**Whole-ovary proteins of 17-day-old female Wistar rats (vehicle group) (rows 1–395 of 2373)**

The samples are whole ovaries from juvenile female rats on postnatal day 17. Their dams received corn oil by oral gavage during gestation and lactation, serving as controls for an experiment on early-life exposure to endocrine-disrupting chemicals and paracetamol. At this age the ovary is growing quickly and contains primordial through antral follicles.

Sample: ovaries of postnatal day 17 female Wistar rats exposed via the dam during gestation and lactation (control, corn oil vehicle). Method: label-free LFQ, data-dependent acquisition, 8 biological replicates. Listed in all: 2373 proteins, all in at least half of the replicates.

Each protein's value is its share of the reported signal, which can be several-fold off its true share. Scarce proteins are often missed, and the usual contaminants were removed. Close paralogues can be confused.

Alb (Albumin): 5.3%; Actg1 (Actin, cytoplasmic 2): 3.5%; Hist1h2bo (Histone H2B type 1): 2.9%; H4c2 (Histone H4): 2.3%; H2ac18 (Histone H2A type 2-A): 2.1%; Tubb4b (Tubulin beta-4B chain): 1.8%; Tuba1b/Tuba4a (Tubulin alpha-1B chain): 1.7%; Col6a3: 1.5%; Hist2h3c2 (Histone H3): 1.4%; Eef1a1 (Elongation factor 1-alpha 1): 1.4%; Gapdh (Glyceraldehyde-3-phosphate dehydrogenase): 1.3%; Tf (Serotransferrin): 1.1%; Hmgcs2 (Hydroxymethylglutaryl-CoA synthase, mitochondrial): 0.9%; Gsta3 (Glutathione S-transferase alpha-3): 0.86%; H2aj/H2ac25 (Histone H2A.J): 0.83%; Atp5f1b (ATP synthase F(1) complex catalytic subunit beta, mitochondrial): 0.8%; Ppia (Peptidyl-prolyl cis-trans isomerase A): 0.78%; Hsd3b1 (3 beta-hydroxysteroid dehydrogenase/Delta 5-->4-isomerase type 1): 0.75%; Eef2 (Elongation factor 2): 0.74%.
Serpinh1 (Serpin H1): 0.72%; Hspd1 (60 kDa heat shock protein, mitochondrial): 0.67%; Hbb (Hemoglobin subunit beta-1): 0.62%; Ptbp1 (Polypyrimidine tract-binding protein 1): 0.57%; Hspa8 (Heat shock cognate 71 kDa protein): 0.56%; Cyp11a1 (Cholesterol side-chain cleavage enzyme, mitochondrial): 0.52%; Atp5f1a (ATP synthase F(1) complex subunit alpha, mitochondrial): 0.52%; Pebp1 (Phosphatidylethanolamine-binding protein 1): 0.52%; Hsp90b1 (Endoplasmin): 0.5%; Vim (Vimentin): 0.49%; Afp (Alpha-fetoprotein): 0.48%; Flna: 0.48%; Hba1 (Hemoglobin subunit alpha-1/2): 0.47%; Akr1b8: 0.47%; Gstm2 (Glutathione S-transferase Mu 2): 0.43%; Ldha (L-lactate dehydrogenase A chain): 0.41%; Slc25a5 (ADP/ATP translocase 2): 0.4%; Tubb5 (Tubulin beta-5 chain): 0.39%; Cltc (Clathrin heavy chain 1): 0.39%.
Hnrnpa2b1 (Heterogeneous nuclear ribonucleoproteins A2/B1): 0.39%; Tkt (Transketolase): 0.38%; Aldh2 (Aldehyde dehydrogenase, mitochondrial): 0.37%; Hnrnpa3 (Heterogeneous nuclear ribonucleoprotein A3): 0.37%; Pdia3 (Protein disulfide-isomerase A3): 0.36%; Col6a1 (Collagen alpha-1(VI) chain): 0.35%; Vcp (Transitional endoplasmic reticulum ATPase): 0.34%; Hnrnpu (Heterogeneous nuclear ribonucleoprotein U): 0.34%; Hnrnpk (Heterogeneous nuclear ribonucleoprotein K): 0.32%; Eno1 (Alpha-enolase): 0.32%; Ass1 (Argininosuccinate synthase): 0.31%; Hsp90ab1 (Heat shock protein HSP 90-beta): 0.3%; Col6a2 (Collagen type VI alpha 2 chain): 0.3%; Hspa5 (Endoplasmic reticulum chaperone BiP): 0.29%; Pkm (Pyruvate kinase PKM): 0.29%; Akr1b1 (Aldo-keto reductase family 1 member B1): 0.29%; Eef1g (Elongation factor 1-gamma): 0.29%; H3-3b (Histone H3.3): 0.28%; Aldoa (Fructose-bisphosphate aldolase A): 0.28%.
Uba1 (Ubiquitin-like modifier-activating enzyme 1): 0.28%; Park7 (Parkinson disease protein 7 homolog): 0.27%; Pgk1 (Phosphoglycerate kinase 1): 0.27%; Cbr1: 0.27%; Cfl1 (Cofilin-1): 0.26%; Rpsa (Small ribosomal subunit protein uS2): 0.25%; Padi6 (Protein-arginine deiminase): 0.25%; Actn4 (Alpha-actinin-4): 0.25%; Hadha (Trifunctional enzyme subunit alpha, mitochondrial): 0.24%; Anxa2 (Annexin A2): 0.24%; Prdx2 (Peroxiredoxin-2): 0.24%; Ldhb (L-lactate dehydrogenase B chain): 0.24%; Hnrnpl (Heterogeneous nuclear ribonucleoprotein L): 0.24%; Rpl7 (Large ribosomal subunit protein uL30): 0.23%; Me1 (NADP-dependent malic enzyme): 0.22%; Acaa2 (3-ketoacyl-CoA thiolase, mitochondrial): 0.22%; Ganab (Glucosidase II alpha subunit): 0.22%; Calr (Calreticulin): 0.22%; Prdx1 (Peroxiredoxin-1): 0.21%.
Dpysl2 (Dihydropyrimidinase-related protein 2): 0.21%; Hsd3b (3 beta-hydroxysteroid dehydrogenase/Delta 5-->4-isomerase type 2): 0.21%; Anxa6 (Annexin A6): 0.2%; Hnrnpf (Heterogeneous nuclear ribonucleoprotein F): 0.2%; Hspe1 (10 kDa heat shock protein, mitochondrial): 0.2%; Hnrnpm (Heterogeneous nuclear ribonucleoprotein M): 0.2%; Ywhae (14-3-3 protein epsilon): 0.2%; Hnrnpa1 (Heterogeneous nuclear ribonucleoprotein A1): 0.2%; Apoa1 (Apolipoprotein A-I): 0.2%; Uchl1 (Ubiquitin carboxyl-terminal hydrolase isozyme L1): 0.19%; Pgam1 (Phosphoglycerate mutase 1): 0.19%; Cs (Citrate synthase, mitochondrial): 0.19%; P4hb (Protein disulfide-isomerase): 0.19%; Rack1 (Small ribosomal subunit protein RACK1): 0.19%; Idh2 (Isocitrate dehydrogenase [NADP], mitochondrial): 0.19%; Myl6 (Myosin light polypeptide 6): 0.19%; Gstm1 (Glutathione S-transferase Mu 1): 0.18%; Tpp2 (Tripeptidyl-peptidase 2): 0.18%; Gsta4 (Glutathione S-transferase alpha-4): 0.18%.
Ahnak: 0.18%; Ran/Rasl2-9 (GTP-binding nuclear protein Ran): 0.18%; C3 (Complement C3): 0.18%; Isyna1 (Inositol-3-phosphate synthase 1): 0.18%; Phb1 (Prohibitin 1): 0.17%; Tpi1 (Triosephosphate isomerase): 0.17%; Rplp1 (Large ribosomal subunit protein P1): 0.17%; Nme2 (Nucleoside diphosphate kinase B): 0.17%; H1-4 (Histone H1.4): 0.16%; Gstp1 (Glutathione S-transferase P): 0.16%; Akr1c9 (3-alpha-hydroxysteroid dehydrogenase): 0.16%; Pfn1 (Profilin-1): 0.16%; Ddx39b (Spliceosome RNA helicase Ddx39b): 0.16%; Rps15 (Small ribosomal subunit protein uS19): 0.16%; Prdx6 (Peroxiredoxin-6): 0.16%; Anxa5 (Annexin A5): 0.16%; Hnrnpd (Heterogeneous nuclear ribonucleoprotein D0): 0.15%; Cnn3 (Calponin-3): 0.15%; Mdh2 (Malate dehydrogenase, mitochondrial): 0.15%.
Npm1 (Nucleophosmin): 0.15%; Pdia6 (Protein disulfide-isomerase A6): 0.15%; Hadhb (Trifunctional enzyme subunit beta, mitochondrial): 0.15%; Hnrnpab (Heterogeneous nuclear ribonucleoprotein A/B): 0.15%; Tln1 (Talin 1): 0.15%; Gpi (Glucose-6-phosphate isomerase): 0.14%; Cox6a1 (Cytochrome c oxidase subunit 6A1, mitochondrial): 0.14%; Got2 (Aspartate aminotransferase, mitochondrial): 0.14%; Eif4a1 (RNA helicase): 0.14%; Calm1 (Calmodulin): 0.14%; Tardbp: 0.14%; Gdi2 (Rab GDP dissociation inhibitor beta): 0.14%; Rpl4 (Large ribosomal subunit protein uL4): 0.14%; Mdh1 (Malate dehydrogenase, cytoplasmic): 0.14%; S100a11 (Protein S100-A11): 0.14%; Rbbp7 (Histone-binding protein RBBP7): 0.13%; Gdi1 (Rab GDP dissociation inhibitor alpha): 0.13%; Acsbg1 (Long-chain-fatty-acid--CoA ligase ACSBG1): 0.13%; Dync1h1 (Cytoplasmic dynein 1 heavy chain 1): 0.13%.
Lgals1 (Galectin-1): 0.13%; Cct2 (T-complex protein 1 subunit beta): 0.13%; Ywhag (14-3-3 protein gamma): 0.13%; Vdac1 (Non-selective voltage-gated ion channel VDAC1): 0.13%; Prkar2b (cAMP-dependent protein kinase type II-beta regulatory subunit): 0.13%; Ywhaq (14-3-3 protein theta): 0.13%; Got1 (Aspartate aminotransferase, cytoplasmic): 0.13%; Aldh9a1 (4-trimethylaminobutyraldehyde dehydrogenase): 0.13%; Nono (Non-POU domain-containing octamer-binding protein): 0.13%; Eif5a (Eukaryotic translation initiation factor 5A-1): 0.13%; Cct7 (T-complex protein 1 subunit eta): 0.12%; Rpl3 (Large ribosomal subunit protein uL3): 0.12%; Cse1l (Exportin-2): 0.12%; Rps3 (Small ribosomal subunit protein uS3): 0.12%; Ppp2cb/Ppp2ca (Serine/threonine-protein phosphatase 2A catalytic subunit beta isoform): 0.12%; Pnp (Purine nucleoside phosphorylase): 0.12%; Ahsg (Alpha-2-HS-glycoprotein): 0.12%; Pygb (Glycogen phosphorylase, brain form): 0.12%; Cct6a (T-complex protein 1 subunit zeta): 0.12%.
Ckb (Creatine kinase B-type): 0.12%; Hspa4 (Heat shock 70 kDa protein 4): 0.12%; Rps4x (Small ribosomal subunit protein eS4): 0.12%; Pabpc1 (Polyadenylate-binding protein 1): 0.11%; Fdxr (NADPH:adrenodoxin oxidoreductase, mitochondrial): 0.11%; Sptan1 (Spectrin alpha chain, non-erythrocytic 1): 0.11%; Ppib (Peptidyl-prolyl cis-trans isomerase B): 0.11%; Phb2 (Prohibitin-2): 0.11%; Trim28 (Transcription intermediary factor 1-beta): 0.11%; Copa (Coatomer subunit alpha): 0.11%; Tuba1a (Tubulin alpha-1A chain): 0.1%; Hyou1 (Hypoxia up-regulated protein 1): 0.1%; Col14a1 (Collagen alpha-1(XIV) chain): 0.1%; Aco2 (Aconitate hydratase, mitochondrial): 0.1%; Cand1 (Cullin-associated NEDD8-dissociated protein 1): 0.1%; Set (Protein SET): 0.099%; D3ZEN7: 0.099%; Cct5 (T-complex protein 1 subunit epsilon): 0.099%; Cap1 (Adenylyl cyclase-associated protein 1): 0.098%.
Snd1 (Staphylococcal nuclease domain-containing protein 1): 0.098%; Rps2 (Small ribosomal subunit protein uS5): 0.098%; Kpnb1 (Importin subunit beta-1): 0.097%; Hsd17b4 (Peroxisomal multifunctional enzyme type 2): 0.095%; Tcp1 (T-complex protein 1 subunit alpha): 0.095%; Pafah1b2 (Platelet-activating factor acetylhydrolase IB subunit alpha2): 0.095%; Hspa9 (Stress-70 protein, mitochondrial): 0.095%; Psmb2 (Proteasome subunit beta type-2): 0.095%; Glud1 (Glutamate dehydrogenase 1, mitochondrial): 0.094%; Cyp17a1 (Steroid 17-alpha-hydroxylase/17,20 lyase): 0.092%; Rbm3 (RNA-binding protein 3): 0.091%; Acly (ATP-citrate synthase): 0.091%; Rps7 (Small ribosomal subunit protein eS7): 0.091%; Rplp0 (Large ribosomal subunit protein uL10): 0.091%; Rpl5 (Large ribosomal subunit protein uL18): 0.09%; Eprs1 (Bifunctional glutamate/proline--tRNA ligase): 0.089%; Pcbp2 (Poly(RC) binding protein 2): 0.089%; Tagln2 (Transgelin-2): 0.088%; Rpl7a (Large ribosomal subunit protein eL8): 0.088%.
Rps15a (Small ribosomal subunit protein uS8): 0.086%; Txndc5 (Thioredoxin domain-containing protein 5): 0.086%; Atp5po (ATP synthase peripheral stalk subunit OSCP, mitochondrial): 0.085%; Txn (Thioredoxin): 0.085%; Iqgap1: 0.085%; Prdx3 (Thioredoxin-dependent peroxide reductase, mitochondrial): 0.085%; Rps8 (Small ribosomal subunit protein eS8): 0.085%; Pls3 (Plastin-3): 0.085%; Rps3a (Small ribosomal subunit protein eS1): 0.084%; Rpl9 (Large ribosomal subunit protein uL6): 0.084%; Paics (Bifunctional phosphoribosylaminoimidazole carboxylase/phosphoribosylaminoimidazole succinocarboxamide synthetase): 0.084%; Fasn (Fatty acid synthase): 0.083%; Pgd (6-phosphogluconate dehydrogenase, decarboxylating): 0.083%; Usp5 (Ubiquitin carboxyl-terminal hydrolase): 0.082%; Dstn (Destrin): 0.082%; Sdha (Succinate dehydrogenase [ubiquinone] flavoprotein subunit, mitochondrial): 0.082%; Aldh1a1 (Aldehyde dehydrogenase 1A1): 0.082%; Gnb2 (Guanine nucleotide-binding protein G(I)/G(S)/G(T) subunit beta-2): 0.082%; Tpt1 (Translationally-controlled tumor protein): 0.081%.
Actr3 (Actin-related protein 3): 0.081%; Cct3 (T-complex protein 1 subunit gamma): 0.08%; Tagln (Transgelin): 0.08%; Arhgdia (Rho GDP-dissociation inhibitor 1): 0.08%; Idh1 (Isocitrate dehydrogenase [NADP] cytoplasmic): 0.079%; Ywhaz (14-3-3 protein zeta/delta): 0.079%; Vars1 (Valine--tRNA ligase): 0.079%; Hnrnpa0 (Heterogeneous nuclear ribonucleoprotein A0): 0.079%; Lmnb1 (Lamin-B1): 0.078%; Lum (Lumican): 0.078%; Mug1 (Murinoglobulin-1): 0.078%; Eef1b2 (Elongation factor 1-beta): 0.078%; Rpl15 (Large ribosomal subunit protein eL15): 0.078%; Ddx17 (RNA helicase): 0.078%; Hint1 (Adenosine 5'-monophosphoramidase HINT1): 0.077%; Mif (Macrophage migration inhibitory factor): 0.077%; Myl9 (Myosin regulatory light polypeptide 9): 0.077%; Rpl6 (Large ribosomal subunit protein eL6): 0.077%; Sod1 (Superoxide dismutase [Cu-Zn]): 0.076%.
Alyref (Aly/REF export factor): 0.076%; Atp5pb (ATP synthase peripheral stalk subunit b, mitochondrial): 0.075%; Rpl17 (Large ribosomal subunit protein uL22): 0.075%; Ahcy (Adenosylhomocysteinase): 0.074%; Ppp2r1a (Protein phosphatase 2 scaffold subunit A alpha): 0.074%; Actn1 (Alpha-actinin-1): 0.074%; Akr1a1 (Aldo-keto reductase family 1 member A1): 0.073%; Psmb1 (Proteasome subunit beta type-1): 0.073%; Etfa (Electron transfer flavoprotein subunit alpha, mitochondrial): 0.073%; Plod2 (procollagen-lysine 5-dioxygenase): 0.072%; Rbbp4 (RB binding protein 4, chromatin remodeling factor like 1): 0.072%; Selenbp1 (Methanethiol oxidase): 0.072%; Aprt (Adenine phosphoribosyltransferase): 0.072%; Rpn1 (Dolichyl-diphosphooligosaccharide--protein glycosyltransferase subunit 1): 0.072%; Hmgb1 (High mobility group protein B1): 0.072%; Ogdh (2-oxoglutarate dehydrogenase complex component E1): 0.071%; C1qbp (Complement component 1 Q subcomponent-binding protein, mitochondrial): 0.071%; Rps17 (Small ribosomal subunit protein eS17): 0.071%; Ddost (Dolichyl-diphosphooligosaccharide--protein glycosyltransferase 48 kDa subunit): 0.071%.
Slc25a3 (Solute carrier family 25 member 3): 0.071%; Tgm2 (Protein-glutamine gamma-glutamyltransferase 2): 0.07%; Acadl (Long-chain specific acyl-CoA dehydrogenase, mitochondrial): 0.07%; Sec31a (Protein transport protein Sec31A): 0.069%; Rps13 (Small ribosomal subunit protein uS15): 0.069%; Matr3 (Matrin-3): 0.069%; Rpl18a (Large ribosomal subunit protein eL20): 0.069%; Hpx (Hemopexin): 0.069%; Hsp90aa1 (Heat shock protein HSP 90-alpha): 0.069%; Rps5 (Small ribosomal subunit protein uS7): 0.068%; Sfpq: 0.068%; Prpf8 (Pre-mRNA-processing-splicing factor 8): 0.068%; Wdr1 (WD repeat-containing protein 1): 0.068%; Septin2 (Septin-2): 0.067%; Hsd17b10 (3-hydroxyacyl-CoA dehydrogenase type-2): 0.067%; Ssb (Lupus La protein homolog): 0.067%; Aco1 (Aconitate hydratase): 0.066%; Taldo1 (Transaldolase): 0.066%; Gstm5 (Glutathione S-transferase Mu 5): 0.066%.
Septin7 (Septin-7): 0.066%; Psma1 (Proteasome subunit alpha type-1): 0.065%; Rpl11 (Large ribosomal subunit protein uL5): 0.065%; Ddt (D-dopachrome decarboxylase): 0.065%; Rps12 (Small ribosomal subunit protein eS12): 0.065%; Slc25a4 (ADP/ATP translocase 1): 0.065%; Gstt2 (Glutathione S-transferase theta-2): 0.065%; Cct4 (T-complex protein 1 subunit delta): 0.064%; Macroh2a1 (Core histone macro-H2A.1): 0.064%; Vcl (Vinculin): 0.063%; Igg-2a (Ig gamma-2A chain C region): 0.063%; Cyc1 (Cytochrome c-1): 0.063%; G6pdx (Glucose-6-phosphate 1-dehydrogenase): 0.063%; Vdac2 (Non-selective voltage-gated ion channel VDAC2): 0.062%; Hnrnph1 (Heterogeneous nuclear ribonucleoprotein H2): 0.062%; Banf1 (Barrier-to-autointegration factor): 0.062%; Hadh (Hydroxyacyl-coenzyme A dehydrogenase, mitochondrial): 0.062%; Atic (Bifunctional purine biosynthesis protein ATIC): 0.062%; Cct8 (T-complex protein 1 subunit theta): 0.061%.
Prps2 (Ribose-phosphate pyrophosphokinase 2): 0.061%; Plin3 (Perilipin): 0.06%; Hspg2 (Heparan sulfate proteoglycan 2): 0.06%; Ctsd (Cathepsin D): 0.06%; Nutf2 (Nuclear transport factor 2): 0.06%; Rps9 (Small ribosomal subunit protein uS4): 0.06%; Ddx5 (Probable ATP-dependent RNA helicase DDX5): 0.06%; Itih3 (Inter-alpha-trypsin inhibitor heavy chain H3): 0.059%; Snrnp200 (U5 small nuclear ribonucleoprotein 200 kDa helicase): 0.059%; Apex1 (DNA repair nuclease/redox regulator APEX1): 0.059%; Fus (Fus RNA binding protein): 0.059%; Pa2g4 (Proliferation-associated protein 2G4): 0.059%; Dhx9 (RNA helicase): 0.059%; Sec23a (Protein transport protein SEC23): 0.059%; Gsn (Gelsolin): 0.058%; Kng1l1 (T-kininogen 2): 0.058%; Rida (2-iminobutanoate/2-iminopropanoate deaminase): 0.058%; Hdlbp (Vigilin): 0.058%; Syncrip (Heterogeneous nuclear ribonucleoprotein Q): 0.058%.
Ptgr1 (Prostaglandin reductase 1): 0.058%; Fh (Fumarate hydratase, mitochondrial): 0.057%; Psmb3 (Proteasome subunit beta type-3): 0.057%; Dld (Dihydrolipoyl dehydrogenase, mitochondrial): 0.057%; Anxa1 (Annexin A1): 0.057%; Sod2 (Superoxide dismutase [Mn], mitochondrial): 0.057%; Ttr (Transthyretin): 0.057%; Prpf19 (Pre-mRNA-processing factor 19): 0.057%; Bgn (Biglycan): 0.057%; Stip1 (Stress-induced-phosphoprotein 1): 0.056%; Ephx1 (Epoxide hydrolase 1): 0.056%; Col1a1 (Collagen alpha-1(I) chain): 0.056%; Rnh1 (Ribonuclease inhibitor): 0.055%; Ptbp3 (Polypyrimidine tract-binding protein 3): 0.055%; Psmd2 (26S proteasome non-ATPase regulatory subunit 2): 0.055%; Prelp (Prolargin): 0.055%; Ppa1 (inorganic diphosphatase): 0.054%; Hnrnpc (Heterogeneous nuclear ribonucleoprotein C): 0.054%; Rps16 (Small ribosomal subunit protein uS9): 0.054%.
Mest (Mesoderm-specific transcript homolog protein): 0.054%; Ddx3y: 0.054%; Serpina1 (Alpha-1-antiproteinase): 0.054%; Aldh7a1 (Alpha-aminoadipic semialdehyde dehydrogenase): 0.054%; Ddx1 (ATP-dependent RNA helicase DDX1): 0.053%; Rps14 (Small ribosomal subunit protein uS11): 0.053%; Actr1b (Beta-centractin): 0.053%; Lonp1 (Lon protease homolog, mitochondrial): 0.052%; Esd (S-formylglutathione hydrolase): 0.052%; H1-1 (Histone H1.1): 0.052%; Ppp1cb (Serine/threonine-protein phosphatase PP1-beta catalytic subunit): 0.052%; Hprt1 (Hypoxanthine-guanine phosphoribosyltransferase): 0.052%; Ca3 (Carbonic anhydrase 3): 0.052%; Fn1 (Fibronectin): 0.052%; Zp2 (Zona pellucida sperm-binding protein 2): 0.051%; Atp5pd (ATP synthase peripheral stalk subunit d, mitochondrial): 0.051%; Ipo5 (Importin 5): 0.051%; Lrp1 (Prolow-density lipoprotein receptor-related protein 1): 0.051%; Nudt21 (Cleavage and polyadenylation specificity factor subunit 5): 0.05%.
Uba6 (Ubiquitin-like modifier-activating enzyme 6): 0.05%; Nipsnap2 (Glioblastoma amplified sequence): 0.05%; Psmd7 (Proteasome 26S subunit, non-ATPase 7): 0.05%; Rps24 (Small ribosomal subunit protein eS24): 0.05%; Dpp7 (Dipeptidyl peptidase 2): 0.05%; Cbx3 (Chromobox 3): 0.05%; Rpl12 (Large ribosomal subunit protein uL11): 0.05%; Atp5f1c (ATP synthase F(1) complex subunit gamma, mitochondrial): 0.05%; Cox5a (Cytochrome c oxidase subunit 5A, mitochondrial): 0.049%; Uqcrc1 (Cytochrome b-c1 complex subunit 1, mitochondrial): 0.049%; Tmpo (Lamina-associated polypeptide 2, isoform beta): 0.049%; Slc25a1 (Tricarboxylate transport protein, mitochondrial): 0.049%; Btf3 (Transcription factor BTF3): 0.049%; Fbl (rRNA 2'-O-methyltransferase fibrillarin): 0.048%; Rpl24 (Large ribosomal subunit protein eL24): 0.048%; Ogn (Mimecan): 0.048%; Gstt3: 0.048%; Rpl10a (Large ribosomal subunit protein uL1): 0.048%; Mcm3 (DNA helicase): 0.048%.
Pgls (6-phosphogluconolactonase): 0.047%; Rpn2 (Dolichyl-diphosphooligosaccharide--protein glycosyltransferase subunit 2): 0.047%; Clic1 (Chloride intracellular channel protein 1): 0.047%; Psma7 (Proteasome subunit alpha type-7): 0.047%; Anp32a (Acidic leucine-rich nuclear phosphoprotein 32 family member A): 0.047%; Nap1l1 (Nucleosome assembly protein 1-like 1): 0.047%; Adh5 (Alcohol dehydrogenase class-3): 0.047%; Pdia4 (Protein disulfide-isomerase A4): 0.047%; Ube2n (Ubiquitin-conjugating enzyme E2 N): 0.046%; Eif3m (Eukaryotic translation initiation factor 3 subunit M): 0.046%; Sf3b1 (Splicing factor 3B subunit 1): 0.046%; Rpl27a (Large ribosomal subunit protein uL15): 0.046%; Ube2i (SUMO-conjugating enzyme UBC9): 0.046%; Rpl27 (Large ribosomal subunit protein eL27): 0.046%; Psmc4 (26S proteasome regulatory subunit 6B): 0.046%; Prdx4 (Peroxiredoxin-4): 0.045%; Rpl10 (Large ribosomal subunit protein uL16): 0.045%; Khsrp (Far upstream element-binding protein 2): 0.045%; Eif3b (Eukaryotic translation initiation factor 3 subunit B): 0.045%.
Ranbp1 (RAN binding protein 1): 0.045%; Uggt1 (UDP-glucose:glycoprotein glucosyltransferase 1): 0.045%; Calb2 (Calretinin): 0.045%; Psme1 (Proteasome activator complex subunit 1): 0.044%; Eci2 (Enoyl-CoA delta isomerase 2): 0.044%; Uqcrc2 (Cytochrome b-c1 complex subunit 2, mitochondrial): 0.044%; Hbb-b1 (Globin a1): 0.044%; Lgals5 (Galectin-5): 0.044%; Lap3 (Cytosol aminopeptidase): 0.044%; Rpl30 (Large ribosomal subunit protein eL30): 0.044%; Ywhab (14-3-3 protein beta/alpha): 0.044%; Slc25a20 (Mitochondrial carnitine/acylcarnitine carrier protein): 0.044%; Alad (Delta-aminolevulinic acid dehydratase): 0.044%; Psmd1 (26S proteasome non-ATPase regulatory subunit 1): 0.044%; Lrpprc (Leucine-rich PPR motif-containing protein, mitochondrial): 0.044%.

Alongside the structural and housekeeping proteins, the high rank of steroidogenic enzymes Hsd3b1 and Cyp11a1 marks hormone-producing follicle cells. Albumin, serotransferrin, haemoglobin and alpha-fetoprotein come from blood held in the tissue. Collagen VI chains reflect the stromal matrix.